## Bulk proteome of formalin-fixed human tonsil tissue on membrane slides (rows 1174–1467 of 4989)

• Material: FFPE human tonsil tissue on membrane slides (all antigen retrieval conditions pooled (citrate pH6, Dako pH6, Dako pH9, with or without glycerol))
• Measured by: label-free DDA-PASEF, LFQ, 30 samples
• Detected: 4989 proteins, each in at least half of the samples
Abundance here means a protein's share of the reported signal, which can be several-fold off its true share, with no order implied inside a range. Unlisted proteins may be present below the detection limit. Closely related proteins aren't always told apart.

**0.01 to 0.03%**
Symbol,Name
ABCF1,ATP-binding cassette sub-family F member 1
ACAA2,"3-ketoacyl-CoA thiolase, mitochondrial"
ACADM,"Medium-chain specific acyl-CoA dehydrogenase, mitochondrial"
ACIN1,Apoptotic chromatin condensation inducer in the nucleus
ACO1,Cytoplasmic aconitate hydratase
AHSA1,Activator of 90 kDa heat shock protein ATPase homolog 1
ALAD,Delta-aminolevulinic acid dehydratase
ALDH1A1,Aldehyde dehydrogenase 1A1
ALDH6A1,"Methylmalonate-semialdehyde/malonate-semialdehyde dehydrogenase [acylating], mitochondrial"
ALDH7A1,Alpha-aminoadipic semialdehyde dehydrogenase
ANGPTL2,Angiopoietin-related protein 2
ANK2,Ankyrin-2
AP1B1,AP-1 complex subunit beta-1
APBB1IP,Amyloid beta A4 precursor protein-binding family B member 1-interacting protein
APEH,Acylamino-acid-releasing enzyme
APOA4,Apolipoprotein A-IV
APOE,Apolipoprotein E
APOH,Beta-2-glycoprotein 1
ARHGAP25,Rho GTPase-activating protein 25
ARPC5L,Actin-related protein 2/3 complex subunit 5-like protein
ATL3,Atlastin-3
ATP2B1,Plasma membrane calcium-transporting ATPase 1
ATP6V1D,V-type proton ATPase subunit D
BCAP31,B-cell receptor-associated protein 31
BCAT1,"Branched-chain-amino-acid aminotransferase, cytosolic"
BIN1,Myc box-dependent-interacting protein 1
BIN2,Bridging integrator 2
BLMH,Bleomycin hydrolase
BPNT1,"3'(2'),5'-bisphosphate nucleotidase 1"
BRI3BP,BRI3-binding protein
BROX,BRO1 domain-containing protein BROX
BTK,Tyrosine-protein kinase BTK
CAD,Multifunctional protein CAD
CALML5,Calmodulin-like protein 5
CBFB,Core-binding factor subunit beta
CCZ1B/CCZ1,Vacuolar fusion protein CCZ1 homolog B
CD48,CD48 antigen
CD59,CD59 glycoprotein
CD63,CD63 antigen
CD81,CD81 antigen
CDC5L,Cell division cycle 5-like protein
CDH1,Cadherin-1
CDV3,Protein CDV3 homolog
CECR2,Chromatin remodeling regulator CECR2
CFB,Complement factor B
CFH,Complement factor H
CHMP4B,Charged multivesicular body protein 4b
CISD1,CDGSH iron-sulfur domain-containing protein 1
CKB,Creatine kinase B-type
CKMT1A,"Creatine kinase U-type, mitochondrial"
CLINT1,Clathrin interactor 1
CLNS1A,Methylosome subunit pICln
CLPP,"ATP-dependent Clp protease proteolytic subunit, mitochondrial"
CLPTM1,Putative lipid scramblase CLPTM1
COL14A1,Collagen alpha-1(XIV) chain
COL4A1,Collagen alpha-1(IV) chain
COL7A1,Collagen alpha-1(VII) chain
CORO1B,Coronin-1B
CORO1C,Coronin-1C
CORO7,Coronin-7
CP,Ceruloplasmin
CPSF7,Cleavage and polyadenylation specificity factor subunit 7
CRLF3,Cytokine receptor-like factor 3
CRYZ,Quinone oxidoreductase
CSDE1,Cold shock domain-containing protein E1
CTNNBL1,Beta-catenin-like protein 1
CTSS,Cathepsin S
CTSZ,Cathepsin Z
CYCS,Cytochrome c
CZIB,CXXC motif containing zinc binding protein
DDI2,Protein DDI1 homolog 2
DDRGK1,DDRGK domain-containing protein 1
DDX46,Probable ATP-dependent RNA helicase DDX46
DDX51,ATP-dependent RNA helicase DDX51
DGKA,Diacylglycerol kinase alpha
DIAPH1,Protein diaphanous homolog 1
DNAH8,Dynein axonemal heavy chain 8
DNAJA1,DnaJ homolog subfamily A member 1
DNAJC13,DnaJ homolog subfamily C member 13
DNPEP,Aspartyl aminopeptidase
DNPH1,5-hydroxymethyl-dUMP N-hydrolase
DOCK11,Dedicator of cytokinesis protein 11
E7ENX8,ABC-type antigen peptide transporter
ECI1,"Enoyl-CoA delta isomerase 1, mitochondrial"
EDF1,Endothelial differentiation-related factor 1
EHD2,EH domain-containing protein 2
EIF2A,Eukaryotic translation initiation factor 2A
EIF3H,Eukaryotic translation initiation factor 3 subunit H
EIF3I,Eukaryotic translation initiation factor 3 subunit I
EIF3L,Eukaryotic translation initiation factor 3 subunit L
EIF4A2,Eukaryotic initiation factor 4A-II
ELMO1,Engulfment and cell motility protein 1
EMD,Emerin
ERO1A,ERO1-like protein alpha
F11R,Junctional adhesion molecule A
FASN,Fatty acid synthase
FBLN2,Fibulin-2
FBLN5,Fibulin-5
FKBP11,Peptidyl-prolyl cis-trans isomerase FKBP11
FKBP3,Peptidyl-prolyl cis-trans isomerase FKBP3
FLOT1,Flotillin-1
FLOT2,Flotillin-2
FMNL1,Formin-like protein 1
FNBP1,Formin-binding protein 1
FNDC3A,Fibronectin type-III domain-containing protein 3A
GAR1,H/ACA ribonucleoprotein complex subunit 1
GBP2,Guanylate-binding protein 2
GCN1,Stalled ribosome sensor GCN1
GFPT1,Glutamine--fructose-6-phosphate aminotransferase [isomerizing] 1
GLMN,Glomulin
GLO1,Lactoylglutathione lyase
GLRX3,Glutaredoxin-3
GMPPB,Mannose-1-phosphate guanylyltransferase catalytic subunit beta
GMPS,GMP synthase [glutamine-hydrolyzing]
GNL1,Guanine nucleotide-binding protein-like 1
GOLGA3,Golgin subfamily A member 3
GTF2F1,General transcription factor IIF subunit 1
GTPBP1,GTP-binding protein 1
HARS1,"Histidine--tRNA ligase, cytoplasmic"
HAT1,Histone acetyltransferase type B catalytic subunit
HCFC1,Host cell factor 1
HDGFL2,Hepatoma-derived growth factor-related protein 2
HEATR5B,HEAT repeat-containing protein 5B
HK1,Hexokinase-1
HLA-C,"HLA class I histocompatibility antigen, C alpha chain"
HLA-DQA1,"HLA class II histocompatibility antigen, DQ alpha 1 chain"
HLA-E,"HLA class I histocompatibility antigen, alpha chain E"
HM13,Signal peptide peptidase
HMOX2,Heme oxygenase 2
HSD17B4,Peroxisomal multifunctional enzyme type 2
HSPA2,Heat shock-related 70 kDa protein 2
IARS2,"Isoleucine--tRNA ligase, mitochondrial"
IGHA2,Immunoglobulin heavy constant alpha 2
IGHV3-72,Immunoglobulin heavy variable 3-72
IKZF3,Zinc finger protein Aiolos
ILK,Scaffold protein ILK
ING5/ING4,Inhibitor of growth protein 5
INTS3,Integrator complex subunit 3
IPO5,Importin-5
ITGA6,Integrin alpha-6
ITIH1,Inter-alpha-trypsin inhibitor heavy chain H1
LAMP1,Lysosome-associated membrane glycoprotein 1
LAMTOR5,Ragulator complex protein LAMTOR5
LCK,Tyrosine-protein kinase Lck
LEMD2,LEM domain-containing protein 2
LILRB1,Leukocyte immunoglobulin-like receptor subfamily B member 1
LMAN2,Vesicular integral-membrane protein VIP36
LPP,Lipoma-preferred partner
LRRC47,Leucine-rich repeat-containing protein 47
LUC7L3,Luc7-like protein 3
LYN,Tyrosine-protein kinase Lyn
M6PR,Cation-dependent mannose-6-phosphate receptor
MAGOHB/MAGOH,Protein mago nashi homolog 2
MANF,Mesencephalic astrocyte-derived neurotrophic factor
MARS1,"Methionine--tRNA ligase, cytoplasmic"
MBD3,Methyl-CpG-binding domain protein 3
MCCC2,"Methylcrotonoyl-CoA carboxylase beta chain, mitochondrial"
MCM2,DNA replication licensing factor MCM2
MCM7,DNA replication licensing factor MCM7
MCTS1,Malignant T-cell-amplified sequence 1
METAP2,Methionine aminopeptidase 2
MICAL1,[F-actin]-monooxygenase MICAL1
MRI1,Methylthioribose-1-phosphate isomerase
MTA2,Metastasis-associated protein MTA2
MYG1,MYG1 exonuclease
MYO18A,Unconventional myosin-XVIIIa
MYO1E,Unconventional myosin-Ie
NAPA,Alpha-soluble NSF attachment protein
NCCRP1,F-box only protein 50
NCEH1,Neutral cholesterol ester hydrolase 1
NCOR1,Nuclear receptor corepressor 1
NDUFA4,Cytochrome c oxidase subunit NDUFA4
NDUFA5,NADH dehydrogenase [ubiquinone] 1 alpha subcomplex subunit 5
NDUFB10,NADH dehydrogenase [ubiquinone] 1 beta subcomplex subunit 10
NDUFS1,"NADH-ubiquinone oxidoreductase 75 kDa subunit, mitochondrial"
NDUFS5,NADH dehydrogenase [ubiquinone] iron-sulfur protein 5
NFKB1,Nuclear factor NF-kappa-B p105 subunit
NHP2,H/ACA ribonucleoprotein complex subunit 2
NIBAN1,Protein Niban 1
NIBAN2,Protein Niban 2
NID1,Nidogen-1
NIPSNAP2,Protein NipSnap homolog 2
NUDC,Nuclear migration protein nudC
NUMBL,Numb-like protein
NUP93,Nuclear pore complex protein Nup93
OGFR,Opioid growth factor receptor
OSBPL9,Oxysterol-binding protein-related protein 9
OXCT1,"Succinyl-CoA:3-ketoacid coenzyme A transferase 1, mitochondrial"
PAK2,Serine/threonine-protein kinase PAK 2
PAXX,Protein PAXX
PCK2,"Phosphoenolpyruvate carboxykinase [GTP], mitochondrial"
PDAP1,28 kDa heat- and acid-stable phosphoprotein
PDS5B,Sister chromatid cohesion protein PDS5 homolog B
PFAS,Phosphoribosylformylglycinamidine synthase
PFDN2,Prefoldin subunit 2
PIAS1,E3 SUMO-protein ligase PIAS1
PKN1,Serine/threonine-protein kinase N1
PKP2,Plakophilin-2
PLPBP,Pyridoxal phosphate homeostasis protein
PMVK,Phosphomevalonate kinase
POLR2A,DNA-directed RNA polymerase II subunit RPB1
PPIL3,Peptidyl-prolyl cis-trans isomerase-like 3
PPP1CB,Serine/threonine-protein phosphatase PP1-beta catalytic subunit
PPP1R12A,Protein phosphatase 1 regulatory subunit 12A
PPP1R8,Nuclear inhibitor of protein phosphatase 1
PPP6R1,Serine/threonine-protein phosphatase 6 regulatory subunit 1
PRKACB,cAMP-dependent protein kinase catalytic subunit beta
PRKAR2A,cAMP-dependent protein kinase type II-alpha regulatory subunit
PRMT1,Protein arginine N-methyltransferase 1
PRPF40A,Pre-mRNA-processing factor 40 homolog A
PRPS1,Ribose-phosphate pyrophosphokinase 1
PSMB10,Proteasome subunit beta type-10
PSMC6,26S proteasome regulatory subunit 10B
PSMD1,26S proteasome non-ATPase regulatory subunit 1
PSMD13,26S proteasome non-ATPase regulatory subunit 13
PSME3,Proteasome activator complex subunit 3
PYGB,"Glycogen phosphorylase, brain form"
QARS1,Glutamine--tRNA ligase
RAB10,Ras-related protein Rab-10
RAB21,Ras-related protein Rab-21
RAB35,Ras-related protein Rab-35
RAB5A,Ras-related protein Rab-5A
RAD21,Double-strand-break repair protein rad21 homolog
RAE1,mRNA export factor RAE1
RALA,Ras-related protein Ral-A
RBM25,RNA-binding protein 25
RBM4,RNA-binding protein 4
RELA,Transcription factor p65
RNASE3,Eosinophil cationic protein
RP2,Protein XRP2
RSL1D1,Ribosomal L1 domain-containing protein 1
RYR2,Ryanodine receptor 2
S100A12,Protein S100-A12
S100A13,Protein S100-A13
S100P,Protein S100-P
SAP18,Histone deacetylase complex subunit SAP18
SART1,U4/U6.U5 tri-snRNP-associated protein 1
SART3,"Spliceosome associated factor 3, U4/U6 recycling protein"
SCAMP2,Secretory carrier-associated membrane protein 2
SCEL,Sciellin
SCP2,Sterol carrier protein 2
SCRN1,Secernin-1
SERPINB5,Serpin B5
SERPING1,Plasma protease C1 inhibitor
SERPINH1,Serpin H1
SH3BP1,SH3 domain-binding protein 1
SLC43A2,Large neutral amino acids transporter small subunit 4
SLMAP,Sarcolemmal membrane-associated protein
SMAP,Small acidic protein
SMAP2,Stromal membrane-associated protein 2
SMARCC2,SWI/SNF complex subunit SMARCC2
SMC1A,Structural maintenance of chromosomes protein 1A
SNW1,SNW domain-containing protein 1
SNX3,Sorting nexin-3
SPCS2,Signal peptidase complex subunit 2
SQSTM1,Sequestosome-1
SRSF9,Serine/arginine-rich splicing factor 9
STAT6,Signal transducer and activator of transcription 6
STK17B,Serine/threonine-protein kinase 17B
STRAP,Serine-threonine kinase receptor-associated protein
SUCLG1,"Succinate--CoA ligase [ADP/GDP-forming] subunit alpha, mitochondrial"
SUCLG2,"Succinate--CoA ligase [GDP-forming] subunit beta, mitochondrial"
TACSTD2,Tumor-associated calcium signal transducer 2
TARS1,"Threonine--tRNA ligase 1, cytoplasmic"
TBC1D10C,Carabin
TBC1D15,TBC1 domain family member 15
TCERG1,Transcription elongation regulator 1
TERF2IP,Telomeric repeat-binding factor 2-interacting protein 1
TGM2,Protein-glutamine gamma-glutamyltransferase 2
THUMPD1,THUMP domain-containing protein 1
TIAL1,Nucleolysin TIAR
TKFC,Triokinase/FMN cyclase
TMED2,Transmembrane emp24 domain-containing protein 2
TMEM165,Putative divalent cation/proton antiporter TMEM165
TMX1,Thioredoxin-related transmembrane protein 1
TOMM40,Mitochondrial import receptor subunit TOM40 homolog
TOP2B,DNA topoisomerase 2-beta
TPR,Nucleoprotein TPR
TRAP1,"Heat shock protein 75 kDa, mitochondrial"
TRMT112,Multifunctional methyltransferase subunit TRM112-like protein
TST,Thiosulfate sulfurtransferase
TTN,Titin
UBA2,SUMO-activating enzyme subunit 2
UBAP2L,Ubiquitin-associated protein 2-like
UBE2K,Ubiquitin-conjugating enzyme E2 K
UBE2M,NEDD8-conjugating enzyme Ubc12
UGP2,UTP--glucose-1-phosphate uridylyltransferase
UQCRFS1/UQCRFS1P1,"Cytochrome b-c1 complex subunit Rieske, mitochondrial"
VAMP2,Vesicle-associated membrane protein 2
VBP1,Prefoldin subunit 3
XPO5,Exportin-5
YARS1,"Tyrosine--tRNA ligase, cytoplasmic"
YARS2,"Tyrosine--tRNA ligase, mitochondrial"
ZFR,Zinc finger RNA-binding protein